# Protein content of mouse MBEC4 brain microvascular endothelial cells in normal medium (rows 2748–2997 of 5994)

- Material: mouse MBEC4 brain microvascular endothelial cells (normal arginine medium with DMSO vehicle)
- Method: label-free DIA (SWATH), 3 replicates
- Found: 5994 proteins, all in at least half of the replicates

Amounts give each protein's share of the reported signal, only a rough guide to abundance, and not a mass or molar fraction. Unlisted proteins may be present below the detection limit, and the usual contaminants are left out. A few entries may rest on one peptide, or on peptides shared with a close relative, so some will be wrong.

rank	gene	description	share (ppm)
2748	Mecr	Enoyl-[acyl-carrier-protein] reductase, mitochondrial	47
2749	Map2	Microtubule-associated protein 2	47
2750	Glce	D-glucuronyl C5-epimerase	47
2751	Ptcd3	Small ribosomal subunit protein mS39	47
2752	Mgst1	Microsomal glutathione S-transferase 1	47
2753	Gatd1	Glutamine amidotransferase-like class 1 domain-containing protein 1	47
2754	Isoc1	Isochorismatase domain-containing protein 1	47
2755	Q3U6N9	UPF0488 protein C8orf33 homolog	47
2756	Ppan	Suppressor of SWI4 1 homolog	47
2757	Mrps9	Small ribosomal subunit protein uS9m	47
2758	Serpinb9g	NK21B	47
2759	Ndufaf1	Complex I intermediate-associated protein 30, mitochondrial	47
2760	Eps15l1	Epidermal growth factor receptor substrate 15-like 1	47
2761	Stag1	Cohesin subunit SA-1	47
2762	Ddx56	Probable ATP-dependent RNA helicase DDX56	47
2763	Bola1	BolA-like protein 1	47
2764	Rnaseh2b	Ribonuclease H2 subunit B	47
2765	Pgm5	Phosphoglucomutase-like protein 5	47
2766	Cdc123	Translation initiation factor eIF2 assembly protein	47
2767	Elp3	Elongator complex protein 3	47
2768	Wdr5	WD repeat-containing protein 5	47
2769	Ppp4r2	Serine/threonine-protein phosphatase 4 regulatory subunit 2	47
2770	Trip13	Pachytene checkpoint protein 2 homolog	47
2771	Mrpl49	Large ribosomal subunit protein mL49	47
2772	Eif2ak2	Interferon-induced, double-stranded RNA-activated protein kinase	47
2773	Cdc40	Pre-mRNA-processing factor 17	47
2774	Commd4	COMM domain-containing protein 4	47
2775	Herc4	Probable E3 ubiquitin-protein ligase HERC4	47
2776	Eps15	Epidermal growth factor receptor substrate 15	47
2777	Pvr	Poliovirus receptor	47
2778	Bnip1	Vesicle transport protein SEC20	47
2779	Sdcbp	Syntenin-1	47
2780	Mvk	Mevalonate kinase	46
2781	Trappc1	Trafficking protein particle complex subunit 1	46
2782	Rbm15	RNA-binding protein 15	46
2783	Gpr107	Protein GPR107	46
2784	Dlgap5	Disks large-associated protein 5	46
2785	F11r	Junctional adhesion molecule A	46
2786	Krr1	KRR1 small subunit processome component homolog	46
2787	Ercc6l	DNA excision repair protein ERCC-6-like	46
2788	Scoc	Short coiled-coil protein	46
2789	Pus1	Pseudouridylate synthase 1 homolog	46
2790	Sf3b4	Splicing factor 3B subunit 4	46
2791	Mre11	Double-strand break repair protein MRE11	46
2792	Tom1	Target of Myb1 membrane trafficking protein	46
2793	Tbcd	Tubulin-specific chaperone D	46
2794	Tbl3	Transducin beta-like protein 3	46
2795	Ahctf1	Protein ELYS	46
2796	Armcx3	Armadillo repeat-containing X-linked protein 3	46
2797	Nek9	Serine/threonine-protein kinase Nek9	46
2798	Timm23	Mitochondrial import inner membrane translocase subunit Tim23	46
2799	Rhob	Rho-related GTP-binding protein RhoB	46
2800	Rprd1b	Regulation of nuclear pre-mRNA domain-containing protein 1B	46
2801	Mrps7	Small ribosomal subunit protein uS7m	46
2802	Kif20a	Kinesin-like protein KIF20A	46
2803	Chtop	Chromatin target of PRMT1 protein	46
2804	Tbc1d23	TBC1 domain family member 23	46
2805	Itgb7/Itgb2	Integrin beta-7	46
2806	Nherf2	Na(+)/H(+) exchange regulatory cofactor NHE-RF2	46
2807	Armc6	Armadillo repeat-containing protein 6	46
2808	Commd8	COMM domain-containing protein 8	46
2809	Rasa3	Ras GTPase-activating protein 3	46
2810	Cep55	Centrosomal protein of 55 kDa	46
2811	Ythdf1	YTH domain-containing family protein 1	46
2812	Cog3	Conserved oligomeric Golgi complex subunit 3	46
2813	Med17	Mediator of RNA polymerase II transcription subunit 17	46
2814	Tubb3	Tubulin beta-3 chain	46
2815	Ptgr1	Prostaglandin reductase 1	46
2816	Ehd2	EH domain-containing protein 2	46
2817	Dus3l	tRNA-dihydrouridine(47) synthase [NAD(P)(+)]-like	46
2818	Sbno1/Sbno2	Protein strawberry notch homolog 1	46
2819	Zfp292	Zinc finger protein 292	46
2820	Eci2	Enoyl-CoA delta isomerase 2	46
2821	Trim56	E3 ubiquitin-protein ligase TRIM56	45
2822	Neu1	Sialidase-1	45
2823	Mcrip1	Mapk-regulated corepressor-interacting protein 1	45
2824	Tpmt	Thiopurine S-methyltransferase	45
2825	Dpf2	Zinc finger protein ubi-d4	45
2826	Babam1	BRISC and BRCA1-A complex member 1	45
2827	Lamtor2	Ragulator complex protein LAMTOR2	45
2828	Asap1	Arf-GAP with SH3 domain, ANK repeat and PH domain-containing protein 1	45
2829	Ufl1	E3 UFM1-protein ligase 1	45
2830	Gk/Gk2	Glycerol kinase	45
2831	Tollip	Toll-interacting protein	45
2832	Hdac2	Histone deacetylase 2	45
2833	Nadk2	NAD kinase 2, mitochondrial	45
2834	Fntb	Protein farnesyltransferase subunit beta	45
2835	Rcl1	RNA 3'-terminal phosphate cyclase-like protein	45
2836	Ric1	Guanine nucleotide exchange factor subunit RIC1	45
2837	Gemin4	Gem (Nuclear organelle) associated protein 4	45
2838	Poglut2	Protein O-glucosyltransferase 2	45
2839	Scyl2	SCY1-like protein 2	45
2840	Nudt9	ADP-ribose pyrophosphatase, mitochondrial	45
2841	Polb	DNA polymerase beta	45
2842	Glul	Glutamine synthetase	45
2843	Snap29	Synaptosomal-associated protein 29	45
2844	Tomm22	Mitochondrial import receptor subunit TOM22 homolog	45
2845	Kif4	Chromosome-associated kinesin KIF4	45
2846	Polr2j	DNA-directed RNA polymerase II subunit RPB11	45
2847	Abcb7	Iron-sulfur clusters transporter ABCB7, mitochondrial	45
2848	Cpt2	Carnitine O-palmitoyltransferase 2, mitochondrial	45
2849	Gnl2	Nucleolar GTP-binding protein 2	45
2850	Epb41	Protein 4.1	45
2851	Kif13b	Kinesin family member 13B	45
2852	Mettl13	eEF1A lysine and N-terminal methyltransferase	45
2853	Cbfb	Core-binding factor subunit beta	45
2854	Mphosph6	M-phase phosphoprotein 6	45
2855	Rbm34	RNA-binding protein 34	45
2856	Nabp2	SOSS complex subunit B1	45
2857	Bcap31	B-cell receptor-associated protein 31	45
2858	Hs1bp3	HCLS1-binding protein 3	45
2859	Fbxo22	F-box only protein 22	45
2860	Inppl1	Phosphatidylinositol 3,4,5-trisphosphate 5-phosphatase 2	45
2861	Dimt1	Dimethyladenosine transferase	45
2862	Impa2	Inositol monophosphatase 2	45
2863	Trim47	E3 ubiquitin-protein ligase TRIM47	45
2864	Gins1	DNA replication complex GINS protein PSF1	45
2865	Itpr3	Inositol 1,4,5-trisphosphate-gated calcium channel ITPR3	45
2866	Polr2g	DNA-directed RNA polymerase II subunit RPB7	45
2867	Erbin	Erbin	45
2868	Carm1	Histone-arginine methyltransferase CARM1	45
2869	Abcb1b	ATP-dependent translocase ABCB1	44
2870	Smpd4	Sphingomyelin phosphodiesterase 4	44
2871	Wwc1	Protein KIBRA	44
2872	Ncam1	Neural cell adhesion molecule 1	44
2873	Rexo4	RNA exonuclease 4	44
2874	Sms	Spermine synthase	44
2875	Hacd2	Very-long-chain (3R)-3-hydroxyacyl-CoA dehydratase 2	44
2876	Timm10b	Mitochondrial import inner membrane translocase subunit Tim10 B	44
2877	Cdc27	Cell division cycle protein 27 homolog	44
2878	Exosc9	Exosome complex component RRP45	44
2879	Dag1	Dystroglycan 1	44
2880	Ptk7	Inactive tyrosine-protein kinase 7	44
2881	Mettl2	tRNA N(3)-cytidine methyltransferase METTL2	44
2882	Add1	Alpha-adducin	44
2883	Ccar2	Cell cycle and apoptosis regulator protein 2	44
2884	Mt-Cyb	Cytochrome b	44
2885	Smap1	Stromal membrane-associated protein 1	44
2886	Ctr9	RNA polymerase-associated protein CTR9 homolog	44
2887	Man1a2	Mannosyl-oligosaccharide 1,2-alpha-mannosidase IB	44
2888	Fbxo6	F-box only protein 6	44
2889	Adissp	Adipose-secreted signaling protein	44
2890	Nelfa	Negative elongation factor A	44
2891	Tmem263	Transmembrane protein 263	44
2892	Pkp2	Plakophilin-2	44
2893	Sqor	Sulfide:quinone oxidoreductase, mitochondrial	44
2894	Washc4	WASH complex subunit 4	44
2895	Yap1	Transcriptional coactivator YAP1	44
2896	Dapk3	Death-associated protein kinase 3	44
2897	Impdh1	Inosine-5'-monophosphate dehydrogenase 1	44
2898	Eif4enif1	Eukaryotic translation initiation factor 4E transporter	44
2899	Usp47	Ubiquitin carboxyl-terminal hydrolase 47	44
2900	Rnf7	RING-box protein 2	44
2901	Q91V76	Ester hydrolase C11orf54 homolog	44
2902	Wdr3	WD repeat-containing protein 3	43
2903	Pnkp	Bifunctional polynucleotide phosphatase/kinase	43
2904	Hibadh	3-hydroxyisobutyrate dehydrogenase, mitochondrial	43
2905	Taok1	Serine/threonine-protein kinase TAO1	43
2906	Cr1l	Complement component receptor 1-like protein	43
2907	Chd8	Chromodomain-helicase-DNA-binding protein 8	43
2908	Ptpn2	Tyrosine-protein phosphatase non-receptor type 2	43
2909	Ddx20	Probable ATP-dependent RNA helicase DDX20	43
2910	Myd88	Myeloid differentiation primary response protein MyD88	43
2911	Wdr45b	WD repeat domain phosphoinositide-interacting protein 3	43
2912	Cdc23	Cell division cycle protein 23 homolog	43
2913	Haus3	HAUS augmin-like complex subunit 3	43
2914	Rab3gap2	Rab3 GTPase-activating protein non-catalytic subunit	43
2915	Dhx38	RNA helicase	43
2916	Ints1	Integrator complex subunit 1	43
2917	IntS13	Integrator complex subunit 13	43
2918	Rpe	Ribulose-phosphate 3-epimerase	43
2919	Aida	Axin interactor, dorsalization-associated protein	43
2920	Pmm1	Phosphomannomutase 1	43
2921	Fgd1	FYVE, RhoGEF and PH domain-containing protein 1	43
2922	Specc1	Cytospin-B	43
2923	Apaf1	Apoptotic protease-activating factor 1	43
2924	Tradd	Tumor necrosis factor receptor type 1-associated DEATH domain protein	43
2925	Gga2	ADP-ribosylation factor-binding protein GGA2	43
2926	Rab19	Ras-related protein Rab-19	43
2927	Papss2	Bifunctional 3'-phosphoadenosine 5'-phosphosulfate synthase 2	43
2928	Yars2	Tyrosine--tRNA ligase, mitochondrial	43
2929	Fkbp5	Peptidyl-prolyl cis-trans isomerase FKBP5	43
2930	D17h6s53e	Uncharacterized protein C6orf47 homolog	43
2931	Surf6	Surfeit locus protein 6	43
2932	Pcbd2	Pterin-4-alpha-carbinolamine dehydratase 2	43
2933	Nubp1	Cytosolic Fe-S cluster assembly factor NUBP1	43
2934	Eif1ad	Probable RNA-binding protein EIF1AD	43
2935	Erc1	ELKS/Rab6-interacting/CAST family member 1	43
2936	Mrpl55	Large ribosomal subunit protein mL55	43
2937	Cmas	N-acylneuraminate cytidylyltransferase	43
2938	Ndc1	Nucleoporin NDC1	43
2939	Tmem19	Transmembrane protein 19	42
2940	Crnkl1	Crooked neck-like protein 1	42
2941	Ncbp3	Nuclear cap-binding protein subunit 3	42
2942	Cog4	Conserved oligomeric Golgi complex subunit 4	42
2943	Mpdz	Multiple PDZ domain protein	42
2944	Diaph1	Protein diaphanous homolog 1	42
2945	Baiap2	BAR/IMD domain-containing adapter protein 2	42
2946	Slc6a9	Sodium- and chloride-dependent glycine transporter 1	42
2947	Cd81	CD81 antigen	42
2948	Apbb1ip	Amyloid beta A4 precursor protein-binding family B member 1-interacting protein	42
2949	Mcts2	Malignant T-cell-amplified sequence 2	42
2950	Ndufa11	NADH dehydrogenase [ubiquinone] 1 alpha subcomplex subunit 11	42
2951	Dcaf13	DDB1- and CUL4-associated factor 13	42
2952	Pcyox1l	Prenylcysteine oxidase 1-like	42
2953	Ankfy1	Rabankyrin-5	42
2954	Setd6	N-lysine methyltransferase SETD6	42
2955	Ddx51	ATP-dependent RNA helicase DDX51	42
2956	Rif1	Telomere-associated protein RIF1	42
2957	Nmd3	60S ribosomal export protein NMD3	42
2958	Nsa2	Ribosome biogenesis protein NSA2 homolog	42
2959	Fam177a1	Protein FAM177A1	42
2960	Kti12	Protein KTI12 homolog	42
2961	Psme3ip1	PSME3-interacting protein	42
2962	Ctsz	Cathepsin Z	42
2963	Osgep	tRNA N6-adenosine threonylcarbamoyltransferase	42
2964	Exosc3	Exosome complex component RRP40	42
2965	Bacc1	BPTF-associated chromatin complex component 1	42
2966	Wdr74	WD repeat-containing protein 74	42
2967	Rnf213	E3 ubiquitin-protein ligase RNF213	42
2968	Commd9	COMM domain-containing protein 9	42
2969	Cc2d1a	Coiled-coil and C2 domain-containing protein 1A	42
2970	Mrpl16	Large ribosomal subunit protein uL16m	42
2971	Smap2	Stromal membrane-associated protein 2	42
2972	Pals1	Protein PALS1	42
2973	Gmpr2	GMP reductase 2	42
2974	Ptpn1	Tyrosine-protein phosphatase non-receptor type 1	42
2975	Hgh1	Protein HGH1 homolog	42
2976	Sin3a	Paired amphipathic helix protein Sin3a	42
2977	Mtfr1l	Mitochondrial fission regulator 1-like	42
2978	Mrtfa	Myocardin-related transcription factor A	42
2979	Tapbpl	Tapasin-related protein	42
2980	Hgsnat	Heparan-alpha-glucosaminide N-acetyltransferase	42
2981	Nipbl	Nipped-B-like protein	42
2982	Cdca5	Sororin	42
2983	Wfs1	Wolframin	42
2984	Rnaset2a/Rnaset2b	Ribonuclease T2-A	42
2985	Smg1	Serine/threonine-protein kinase SMG1	42
2986	Vps45	Vacuolar protein sorting-associated protein 45	42
2987	P3h1	Prolyl 3-hydroxylase 1	42
2988	Myo5a	Unconventional myosin-Va	41
2989	Cry2/Cry1	Cryptochrome-2	41
2990	Ssh3	Protein phosphatase Slingshot homolog 3	41
2991	Znf593	Zinc finger protein 593	41
2992	Myo1e	Unconventional myosin-Ie	41
2993	Mtmr2	Phosphatidylinositol-3,5-bisphosphate 3-phosphatase MTMR2	41
2994	Prpf38b	Pre-mRNA-splicing factor 38B	41
2995	Fah	Fumarylacetoacetase	41
2996	Col8a1	Collagen alpha-1(VIII) chain	41
2997	Elac2	Zinc phosphodiesterase ELAC protein 2	41